Proteome of an Escherichia coli BW25113 ybiT deletion mutant compared with wild type

YbiT is one of the four ABC-F ATPases of Escherichia coli, ribosome-associated proteins thought to help the ribosome through difficult stretches of nascent peptide. This comparison measures the total proteome of a ybiT deletion strain against its wild-type BW25113 parent.

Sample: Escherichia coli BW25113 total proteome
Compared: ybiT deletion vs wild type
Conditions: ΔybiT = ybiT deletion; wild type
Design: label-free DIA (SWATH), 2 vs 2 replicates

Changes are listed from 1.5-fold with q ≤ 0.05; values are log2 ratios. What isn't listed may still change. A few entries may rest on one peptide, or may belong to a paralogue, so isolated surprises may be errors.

Of 1555 proteins compared, none was higher and 1 lower in “ΔybiT” than in “wild type”.

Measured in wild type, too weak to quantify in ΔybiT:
ybiT (Probable ATP-binding protein YbiT) — 2/2 replicates

No YbiT was detected in the deletion strain. No other protein passed the test for change, which may point to functional redundancy among the ABC-F proteins or a role limited to a few substrates.